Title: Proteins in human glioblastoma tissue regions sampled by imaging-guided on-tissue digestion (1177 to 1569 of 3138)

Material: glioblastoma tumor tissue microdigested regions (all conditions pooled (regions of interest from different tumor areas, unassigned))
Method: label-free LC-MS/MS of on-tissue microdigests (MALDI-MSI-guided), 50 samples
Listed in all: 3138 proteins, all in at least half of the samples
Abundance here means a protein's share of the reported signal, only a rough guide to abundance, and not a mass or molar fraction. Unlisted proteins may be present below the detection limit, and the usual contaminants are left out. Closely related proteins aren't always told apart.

rank,symbol,name,share (ppm)
1177,HSPG2,Basement membrane-specific heparan sulfate proteoglycan core protein,70
1178,ACTR1B,Beta-centractin,69
1179,IDH3G,"Isocitrate dehydrogenase [NAD] subunit gamma, mitochondrial",69
1180,VGF,Neurosecretory protein VGF,69
1181,CDC42,Cell division control protein 42 homolog,69
1182,PAK1,Serine/threonine-protein kinase PAK 1,69
1183,PPA2,"Inorganic pyrophosphatase 2, mitochondrial",69
1184,ABCE1,ATP-binding cassette sub-family E member 1,69
1185,HSDL2,Hydroxysteroid dehydrogenase-like protein 2,69
1186,CPNE3,Copine-3,69
1187,PHYHIPL,Phytanoyl-CoA hydroxylase-interacting protein-like,69
1188,WDR7,WD repeat-containing protein 7,69
1189,SKIC3,Superkiller complex protein 3,68
1190,AIMP1,Aminoacyl tRNA synthase complex-interacting multifunctional protein 1,68
1191,LIMA1,LIM domain and actin-binding protein 1,68
1192,ERAP1,Endoplasmic reticulum aminopeptidase 1,68
1193,TOLLIP,Toll-interacting protein,68
1194,GALK1,Galactokinase,68
1195,SBF1,Myotubularin-related protein 5,67
1196,FN3KRP,Ketosamine-3-kinase,67
1197,SOD1,Superoxide dismutase [Cu-Zn],67
1198,DDX19A/DDX19B,ATP-dependent RNA helicase DDX19A,67
1199,NASP,Nuclear autoantigenic sperm protein,67
1200,FDPS,Farnesyl pyrophosphate synthase,67
1201,NDRG4,Protein NDRG4,67
1202,SF3B3,Splicing factor 3B subunit 3,67
1203,FABP3,"Fatty acid-binding protein, heart",67
1204,TOR1AIP1,Torsin-1A-interacting protein 1,66
1205,APEH,Acylamino-acid-releasing enzyme,66
1206,TOP1,DNA topoisomerase 1,66
1207,P4HA1,Prolyl 4-hydroxylase subunit alpha-1,66
1208,ARPC1B,Actin-related protein 2/3 complex subunit 1B,66
1209,EIF4A3,Eukaryotic initiation factor 4A-III,66
1210,CRYL1,Lambda-crystallin homolog,66
1211,EPS15L1,Epidermal growth factor receptor substrate 15-like 1,66
1212,XPNPEP1,Xaa-Pro aminopeptidase 1,66
1213,RPS21,Small ribosomal subunit protein eS21,66
1214,HNRNPH3,Heterogeneous nuclear ribonucleoprotein H3,66
1215,HSD17B12,Very-long-chain 3-oxoacyl-CoA reductase,66
1216,HEBP1,Heme-binding protein 1,66
1217,ACAT2,"Acetyl-CoA acetyltransferase, cytosolic",66
1218,RAB10,Ras-related protein Rab-10,65
1219,HCLS1,Hematopoietic lineage cell-specific protein,65
1220,ENSA,Alpha-endosulfine,65
1221,WASL,Actin nucleation-promoting factor WASL,65
1222,APRT,Adenine phosphoribosyltransferase,65
1223,SRP14,Signal recognition particle 14 kDa protein,65
1224,SRSF10,Serine/arginine-rich splicing factor 10,65
1225,CUL5,Cullin-5,65
1226,HPCA,Neuron-specific calcium-binding protein hippocalcin,65
1227,TIMM44,Mitochondrial import inner membrane translocase subunit TIM44,65
1228,ATP1B3,Sodium/potassium-transporting ATPase subunit beta-3,65
1229,IGHM,Immunoglobulin heavy constant mu,65
1230,MAPRE3,Microtubule-associated protein RP/EB family member 3,65
1231,BROX,BRO1 domain-containing protein BROX,64
1232,IFI16,Gamma-interferon-inducible protein 16,64
1233,LZTFL1,Leucine zipper transcription factor-like protein 1,64
1234,UTRN,Utrophin,64
1235,IGSF8,Immunoglobulin superfamily member 8,64
1236,TOP2B,DNA topoisomerase 2-beta,64
1237,DIP2B,Disco-interacting protein 2 homolog B,64
1238,SERBP1,SERPINE1 mRNA-binding protein 1,64
1239,COPS8,COP9 signalosome complex subunit 8,64
1240,PCSK1N,ProSAAS,64
1241,WASF2,Actin-binding protein WASF2,64
1242,GPD1,"Glycerol-3-phosphate dehydrogenase [NAD(+)], cytoplasmic",64
1243,FAM98B,Protein FAM98B,64
1244,HGS,Hepatocyte growth factor-regulated tyrosine kinase substrate,63
1245,SRSF7,Serine/arginine-rich splicing factor 7,63
1246,SPARCL1,SPARC-like protein 1,63
1247,ABI1,Abl interactor 1,63
1248,DHX15,ATP-dependent RNA helicase DHX15,63
1249,SCFD1,Sec1 family domain-containing protein 1,63
1250,RHOG,Rho-related GTP-binding protein RhoG,63
1251,PFDN2,Prefoldin subunit 2,63
1252,GCLC,Glutamate--cysteine ligase catalytic subunit,63
1253,MCCC1,"Methylcrotonoyl-CoA carboxylase subunit alpha, mitochondrial",63
1254,ANK3,Ankyrin-3,63
1255,WASHC2A,WASH complex subunit 2A,63
1256,CMAS,N-acylneuraminate cytidylyltransferase,63
1257,CHD4,Chromodomain-helicase-DNA-binding protein 4,63
1258,HIP1R,Huntingtin-interacting protein 1-related protein,62
1259,CUL3,Cullin-3,62
1260,GSTM1,Glutathione S-transferase Mu 1,62
1261,TARDBP,TAR DNA-binding protein 43,62
1262,PGRMC2,Membrane-associated progesterone receptor component 2,62
1263,CCDC6,Coiled-coil domain-containing protein 6,62
1264,ATAD3A,ATPase family AAA domain-containing protein 3A,62
1265,ARHGEF2,Rho guanine nucleotide exchange factor 2,62
1266,PUF60,Poly(U)-binding-splicing factor PUF60,62
1267,NCAM2,Neural cell adhesion molecule 2,62
1268,CCDC124,Coiled-coil domain-containing protein 124,62
1269,UBE2V1,Ubiquitin-conjugating enzyme E2 variant 1,62
1270,VTN,Vitronectin,62
1271,EIF3L,Eukaryotic translation initiation factor 3 subunit L,62
1272,NDUFA8,NADH dehydrogenase [ubiquinone] 1 alpha subcomplex subunit 8,62
1273,SLC1A4,Neutral amino acid transporter A,61
1274,BSG,Basigin,61
1275,KIF2A,Kinesin-like protein KIF2A,61
1276,CBX3,Chromobox protein homolog 3,61
1277,GCN1,Stalled ribosome sensor GCN1,61
1278,SPARC,SPARC,61
1279,MMUT,"Methylmalonyl-CoA mutase, mitochondrial",61
1280,PTPN23,Tyrosine-protein phosphatase non-receptor type 23,61
1281,ECHDC1,Ethylmalonyl-CoA decarboxylase,61
1282,SDHB,"Succinate dehydrogenase [ubiquinone] iron-sulfur subunit, mitochondrial",60
1283,RAB21,Ras-related protein Rab-21,60
1284,PSMF1,Proteasome inhibitor PI31 subunit,60
1285,ERO1A,ERO1-like protein alpha,60
1286,FLII,Protein flightless-1 homolog,60
1287,SNRPA1,U2 small nuclear ribonucleoprotein A',60
1288,HNRNPUL1,Heterogeneous nuclear ribonucleoprotein U-like protein 1,60
1289,RPA1,Replication protein A 70 kDa DNA-binding subunit,60
1290,SCRIB,Protein scribble homolog,60
1291,RBM14,RNA-binding protein 14,60
1292,NIBAN2,Protein Niban 2,60
1293,SLC25A13,"Electrogenic aspartate/glutamate antiporter SLC25A13, mitochondrial",59
1294,BCKDHA,"2-oxoisovalerate dehydrogenase subunit alpha, mitochondrial",59
1295,PSMB3,Proteasome subunit beta type-3,59
1296,HMGB3,High mobility group protein B3,59
1297,HMGA1,High mobility group protein HMG-I/HMG-Y,59
1298,DLAT,"Dihydrolipoyllysine-residue acetyltransferase component of pyruvate dehydrogenase complex, mitochondrial",59
1299,LUM,Lumican,59
1300,PCNA,Proliferating cell nuclear antigen,59
1301,RBM3,RNA-binding protein 3,59
1302,CAST,Calpastatin,59
1303,CAVIN1,Caveolae-associated protein 1,59
1304,EIF3H,Eukaryotic translation initiation factor 3 subunit H,59
1305,SHTN1,Shootin-1,59
1306,NDUFB10,NADH dehydrogenase [ubiquinone] 1 beta subcomplex subunit 10,59
1307,PACSIN2,Protein kinase C and casein kinase substrate in neurons protein 2,58
1308,PSMD8,26S proteasome non-ATPase regulatory subunit 8,58
1309,UFL1,E3 UFM1-protein ligase 1,58
1310,SPTBN2,"Spectrin beta chain, non-erythrocytic 2",58
1311,PURA,Transcriptional activator protein Pur-alpha,58
1312,PLOD3,Multifunctional procollagen lysine hydroxylase and glycosyltransferase LH3,57
1313,ABR,Active breakpoint cluster region-related protein,57
1314,PMVK,Phosphomevalonate kinase,57
1315,PNPT1,"Polyribonucleotide nucleotidyltransferase 1, mitochondrial",57
1316,PDLIM1,PDZ and LIM domain protein 1,57
1317,HACD3,Very-long-chain (3R)-3-hydroxyacyl-CoA dehydratase 3,57
1318,CPNE1,Copine-1,57
1319,COL18A1,Collagen alpha-1(XVIII) chain,57
1320,SMS,Spermine synthase,57
1321,TOM1,Target of Myb1 membrane trafficking protein,57
1322,CPE,Carboxypeptidase E,56
1323,SRCIN1,SRC kinase signaling inhibitor 1,56
1324,CASK,Peripheral plasma membrane protein CASK,56
1325,MECP2,Methyl-CpG-binding protein 2,56
1326,UBR4,E3 ubiquitin-protein ligase UBR4,56
1327,NOP58,Nucleolar protein 58,56
1328,TSNAX,Translin-associated protein X,56
1329,SRM,Spermidine synthase,56
1330,LIMCH1,LIM and calponin homology domains-containing protein 1,56
1331,NUMBL,Numb-like protein,56
1332,OSTF1,Osteoclast-stimulating factor 1,56
1333,GYG1,Glycogenin-1,56
1334,RAB18,Ras-related protein Rab-18,56
1335,CHI3L1,Chitinase-3-like protein 1,56
1336,AP2S1,AP-2 complex subunit sigma,56
1337,PALD1,Paladin,56
1338,POR,NADPH--cytochrome P450 reductase,56
1339,COPS7A,COP9 signalosome complex subunit 7a,56
1340,ERH,Enhancer of rudimentary homolog,56
1341,ACIN1,Apoptotic chromatin condensation inducer in the nucleus,55
1342,TARS1,"Threonine--tRNA ligase 1, cytoplasmic",55
1343,PSMA4,Proteasome subunit alpha type-4,55
1344,NID1,Nidogen-1,55
1345,SYT1,Synaptotagmin-1,55
1346,S100A11,Protein S100-A11,55
1347,NMT1,Glycylpeptide N-tetradecanoyltransferase 1,55
1348,BZW1,eIF5-mimic protein 2,55
1349,ESYT2,Extended synaptotagmin-2,55
1350,DMTN,Dematin,55
1351,DLG1,Disks large homolog 1,55
1352,TMEM205,Transmembrane protein 205,54
1353,POFUT1,GDP-fucose protein O-fucosyltransferase 1,54
1354,AGL,Glycogen debranching enzyme,54
1355,MAP6D1,MAP6 domain-containing protein 1,54
1356,ADGRG1,Adhesion G-protein coupled receptor G1,54
1357,RPS11,Small ribosomal subunit protein uS17,54
1358,CEP170,Centrosomal protein of 170 kDa,54
1359,PTGR1,Prostaglandin reductase 1,54
1360,GNAI1,Guanine nucleotide-binding protein G(i) subunit alpha-1,54
1361,SNX27,Sorting nexin-27,54
1362,NDUFA4,Cytochrome c oxidase subunit NDUFA4,54
1363,NOP56,Nucleolar protein 56,54
1364,CAPN5,Calpain-5,54
1365,RAB5B,Ras-related protein Rab-5B,54
1366,GPRC5B,G-protein coupled receptor family C group 5 member B,54
1367,FHL1,Four and a half LIM domains protein 1,54
1368,MAVS,Mitochondrial antiviral-signaling protein,54
1369,PPM1A,Protein phosphatase 1A,54
1370,CNPY2,Protein canopy homolog 2,54
1371,ACSL3,Fatty acid CoA ligase Acsl3,54
1372,ENAH,Protein enabled homolog,53
1373,TMX3,Protein disulfide-isomerase TMX3,53
1374,USP9X,Ubiquitin carboxyl-terminal hydrolase 9X,53
1375,RPS12,Small ribosomal subunit protein eS12,53
1376,ARF6,ADP-ribosylation factor 6,53
1377,SYNE1,Nesprin-1,53
1378,RPL18A,Large ribosomal subunit protein eL20,53
1379,UBAP2L,Ubiquitin-associated protein 2-like,53
1380,HNRNPF,Heterogeneous nuclear ribonucleoprotein F,53
1381,GNA11,Guanine nucleotide-binding protein subunit alpha-11,53
1382,EIF2AK2,"Interferon-induced, double-stranded RNA-activated protein kinase",53
1383,MLEC,Malectin,53
1384,OSBPL6,Oxysterol-binding protein-related protein 6,53
1385,NHERF2,Na(+)/H(+) exchange regulatory cofactor NHE-RF2,53
1386,NCAN,Neurocan core protein,52
1387,PACS1,Phosphofurin acidic cluster sorting protein 1,52
1388,GAS7,Growth arrest-specific protein 7,52
1389,STAU1,Double-stranded RNA-binding protein Staufen homolog 1,52
1390,TKFC,Triokinase/FMN cyclase,52
1391,ACOT13,Acyl-coenzyme A thioesterase 13,52
1392,BAIAP2,BAR/IMD domain-containing adapter protein 2,52
1393,GGH,Gamma-glutamyl hydrolase,52
1394,SACM1L,Phosphatidylinositol-3-phosphatase SAC1,52
1395,SDCBP,Syntenin-1,52
1396,MAP1S,Microtubule-associated protein 1S,52
1397,YBX3,Y-box-binding protein 3,51
1398,CORO7,Coronin-7,51
1399,PPP1R12A,Protein phosphatase 1 regulatory subunit 12A,51
1400,PIP5K1C,Phosphatidylinositol 4-phosphate 5-kinase type-1 gamma,51
1401,LARP1,La-related protein 1,51
1402,PRMT5,Protein arginine N-methyltransferase 5,51
1403,STAM2,Signal transducing adapter molecule 2,51
1404,FXR1,RNA-binding protein FXR1,51
1405,NDUFA12,NADH dehydrogenase [ubiquinone] 1 alpha subcomplex subunit 12,51
1406,GUK1,Guanylate kinase,51
1407,CD74,HLA class II histocompatibility antigen gamma chain,51
1408,ASRGL1,Isoaspartyl peptidase/L-asparaginase,51
1409,UBE2I,SUMO-conjugating enzyme UBC9,51
1410,PRKCB,Protein kinase C beta type,51
1411,ITSN1,Intersectin-1,51
1412,CDC42BPB,Serine/threonine-protein kinase MRCK beta,51
1413,PRKACA,cAMP-dependent protein kinase catalytic subunit alpha,51
1414,HBG1,Hemoglobin subunit gamma-1,51
1415,MPST,3-mercaptopyruvate sulfurtransferase,51
1416,AASS,"Alpha-aminoadipic semialdehyde synthase, mitochondrial",51
1417,CD99L2,CD99 antigen-like protein 2,51
1418,CCDC47,PAT complex subunit CCDC47,51
1419,NUCKS1,Nuclear ubiquitous casein and cyclin-dependent kinase substrate 1,50
1420,BANF1,Barrier-to-autointegration factor,50
1421,GNL1,Guanine nucleotide-binding protein-like 1,50
1422,DDX42,ATP-dependent RNA helicase DDX42,50
1423,NDRG3,Protein NDRG3,50
1424,OXSR1,Serine/threonine-protein kinase OSR1,50
1425,PFAS,Phosphoribosylformylglycinamidine synthase,50
1426,CD47,Leukocyte surface antigen CD47,50
1427,GSK3B,Glycogen synthase kinase-3 beta,50
1428,DTYMK,Thymidylate kinase,50
1429,DNAJB1,DnaJ homolog subfamily B member 1,50
1430,TRIP6,Thyroid receptor-interacting protein 6,50
1431,EEPD1,Endonuclease/exonuclease/phosphatase family domain-containing protein 1,50
1432,AP3B1,AP-3 complex subunit beta-1,50
1433,PRPS1/PRPS1L1,Ribose-phosphate pyrophosphokinase 1,50
1434,SLC2A1,"Solute carrier family 2, facilitated glucose transporter member 1",50
1435,SNTA1,Alpha-1-syntrophin,49
1436,NDUFA6,NADH dehydrogenase [ubiquinone] 1 alpha subcomplex subunit 6,49
1437,RHEB,GTP-binding protein Rheb,49
1438,EHD4,EH domain-containing protein 4,49
1439,EXOC7,Exocyst complex component 7,49
1440,WDR44,WD repeat-containing protein 44,49
1441,IGHG3,Immunoglobulin heavy constant gamma 3,49
1442,MYDGF,Myeloid-derived growth factor,49
1443,RPS15,Small ribosomal subunit protein uS19,49
1444,TXNDC12,Thioredoxin domain-containing protein 12,49
1445,PTGES2,Prostaglandin E synthase 2,49
1446,VWF,von Willebrand factor,49
1447,RANBP2,E3 SUMO-protein ligase RanBP2,49
1448,NAE1,NEDD8-activating enzyme E1 regulatory subunit,49
1449,SGTA,Small glutamine-rich tetratricopeptide repeat-containing protein alpha,49
1450,U2AF2,Splicing factor U2AF 65 kDa subunit,49
1451,NUDT21,Cleavage and polyadenylation specificity factor subunit 5,49
1452,PLCG1,"1-phosphatidylinositol 4,5-bisphosphate phosphodiesterase gamma-1",49
1453,PPME1,Protein phosphatase methylesterase 1,49
1454,GMPS,GMP synthase [glutamine-hydrolyzing],49
1455,C1QC,Complement C1q subcomponent subunit C,49
1456,EIF4E,Eukaryotic translation initiation factor 4E,49
1457,UBE2O,(E3-independent) E2 ubiquitin-conjugating enzyme,49
1458,GLTP,Glycolipid transfer protein,49
1459,CSDE1,Cold shock domain-containing protein E1,49
1460,ARF4,ADP-ribosylation factor 4,48
1461,VDAC2,Non-selective voltage-gated ion channel VDAC2,48
1462,AGK,"Acylglycerol kinase, mitochondrial",48
1463,MSI2,RNA-binding protein Musashi homolog 2,48
1464,RAB3A,Ras-related protein Rab-3A,48
1465,TST,Thiosulfate sulfurtransferase,48
1466,UBE2M,NEDD8-conjugating enzyme Ubc12,48
1467,MAG,Myelin-associated glycoprotein,48
1468,FDXR,"NADPH:adrenodoxin oxidoreductase, mitochondrial",48
1469,PPP1R1B,Protein phosphatase 1 regulatory subunit 1B,48
1470,ARFIP1,Arfaptin-1,48
1471,FN3K,Fructosamine-3-kinase,48
1472,PHLDB1,Pleckstrin homology-like domain family B member 1,48
1473,STXBP3,Syntaxin-binding protein 3,48
1474,PYGM,"Glycogen phosphorylase, muscle form",48
1475,ANK1,Ankyrin-1,48
1476,LNPK,Endoplasmic reticulum junction formation protein lunapark,48
1477,PIP4K2B,Phosphatidylinositol 5-phosphate 4-kinase type-2 beta,48
1478,ATG3,Ubiquitin-like-conjugating enzyme ATG3,47
1479,SNAP91,Clathrin coat assembly protein AP180,47
1480,C1QB,Complement C1q subcomponent subunit B,47
1481,PSMD5,26S proteasome non-ATPase regulatory subunit 5,47
1482,HDHD2,Haloacid dehalogenase-like hydrolase domain-containing protein 2,47
1483,RPS27L/RPS27,Ribosomal protein eS27-like,47
1484,NDUFB1,NADH dehydrogenase [ubiquinone] 1 beta subcomplex subunit 1,47
1485,FAM162A,Protein FAM162A,47
1486,TMOD3,Tropomodulin-3,47
1487,RAB31,Ras-related protein Rab-31,47
1488,SEPTIN4,Septin-4,47
1489,PPP2R5D,Serine/threonine-protein phosphatase 2A 56 kDa regulatory subunit delta isoform,47
1490,NOVA1,RNA-binding protein Nova-1,46
1491,AGPS,"Alkyldihydroxyacetonephosphate synthase, peroxisomal",46
1492,FKBP5,Peptidyl-prolyl cis-trans isomerase FKBP5,46
1493,CPT2,"Carnitine O-palmitoyltransferase 2, mitochondrial",46
1494,FKBP15,FK506-binding protein 15,46
1495,OSBPL8,Oxysterol-binding protein-related protein 8,46
1496,HIP1,Huntingtin-interacting protein 1,46
1497,ICAM1,Intercellular adhesion molecule 1,46
1498,ATP2B2,Plasma membrane calcium-transporting ATPase 2,46
1499,SMC1A,Structural maintenance of chromosomes protein 1A,46
1500,OCIAD1,OCIA domain-containing protein 1,46
1501,SCG2,Secretogranin-2,46
1502,CST3,Cystatin-C,46
1503,CHCHD2/CHCHD2P9,Coiled-coil-helix-coiled-coil-helix domain-containing protein 2,46
1504,SMARCC2,SWI/SNF complex subunit SMARCC2,45
1505,PREP,Prolyl endopeptidase,45
1506,ASS1,Argininosuccinate synthase,45
1507,ATP6V1F,V-type proton ATPase subunit F,45
1508,RANGAP1,Ran GTPase-activating protein 1,45
1509,BAX,Apoptosis regulator BAX,45
1510,NDUFV3,"NADH dehydrogenase [ubiquinone] flavoprotein 3, mitochondrial",45
1511,COPE,Coatomer subunit epsilon,45
1512,AMPD2,AMP deaminase 2,45
1513,TRIM25,E3 ubiquitin/ISG15 ligase TRIM25,45
1514,SPART,Spartin,45
1515,TP53BP1,TP53-binding protein 1,45
1516,SART3,"Spliceosome associated factor 3, U4/U6 recycling protein",45
1517,PCCA,"Propionyl-CoA carboxylase alpha chain, mitochondrial",45
1518,DCTN4,Dynactin subunit 4,45
1519,FERMT3,Fermitin family homolog 3,45
1520,DGLUCY,"D-glutamate cyclase, mitochondrial",45
1521,MTCL3,Microtubule cross-linking factor 3,44
1522,MTSS2,Protein MTSS 2,44
1523,HSPB6,Heat shock protein beta-6,44
1524,SF1,Splicing factor 1,44
1525,RIDA,2-iminobutanoate/2-iminopropanoate deaminase,44
1526,COMT,Catechol O-methyltransferase,44
1527,MNDA,Myeloid cell nuclear differentiation antigen,44
1528,VPS4A,Vacuolar protein sorting-associated protein 4A,44
1529,UBLCP1,Ubiquitin-like domain-containing CTD phosphatase 1,44
1530,PFDN1,Prefoldin subunit 1,44
1531,AFG3L2,Mitochondrial inner membrane m-AAA protease component AFG3L2,44
1532,TRIM47,E3 ubiquitin-protein ligase TRIM47,44
1533,PITPNB,Phosphatidylinositol transfer protein beta isoform,44
1534,JPT2,Jupiter microtubule associated homolog 2,44
1535,PRAF2,PRA1 family protein 2,44
1536,SCAMP1,Secretory carrier-associated membrane protein 1,44
1537,GLRX3,Glutaredoxin-3,44
1538,BCL2L13,Bcl-2-like protein 13,44
1539,PPP1R9B,Neurabin-2,44
1540,EIF3I,Eukaryotic translation initiation factor 3 subunit I,44
1541,VDAC3,Non-selective voltage-gated ion channel VDAC3,43
1542,MOGS,Mannosyl-oligosaccharide glucosidase,43
1543,BOLA2,BolA-like protein 2,43
1544,SQOR,"Sulfide:quinone oxidoreductase, mitochondrial",43
1545,NNMT,Nicotinamide N-methyltransferase,43
1546,NIF3L1,NIF3-like protein 1,43
1547,CAMK2G,Calcium/calmodulin-dependent protein kinase type II subunit gamma,43
1548,ATXN2L,Ataxin-2-like protein,43
1549,SSRP1,FACT complex subunit SSRP1,43
1550,CADM3,Cell adhesion molecule 3,43
1551,RBM25,RNA-binding protein 25,43
1552,EIF3E,Eukaryotic translation initiation factor 3 subunit E,43
1553,NDUFA5,NADH dehydrogenase [ubiquinone] 1 alpha subcomplex subunit 5,43
1554,HDGFL2,Hepatoma-derived growth factor-related protein 2,43
1555,ARL6IP5,PRA1 family protein 3,43
1556,RPL32,Large ribosomal subunit protein eL32,43
1557,ACACA,Acetyl-CoA carboxylase 1,43
1558,UBXN6,UBX domain-containing protein 6,43
1559,PICALM,Phosphatidylinositol-binding clathrin assembly protein,43
1560,DCTN3,Dynactin subunit 3,42
1561,RPS5,Small ribosomal subunit protein uS7,42
1562,GYS1,"Glycogen [starch] synthase, muscle",42
1563,ABCF1,ATP-binding cassette sub-family F member 1,42
1564,EIF2A,Eukaryotic translation initiation factor 2A,42
1565,SEC23A,Protein transport protein Sec23A,42
1566,WIPF2,WAS/WASL-interacting protein family member 2,42
1567,EIF5,Eukaryotic translation initiation factor 5,42
1568,PNN,Pinin,42
1569,MCFD2,Multiple coagulation factor deficiency protein 2,42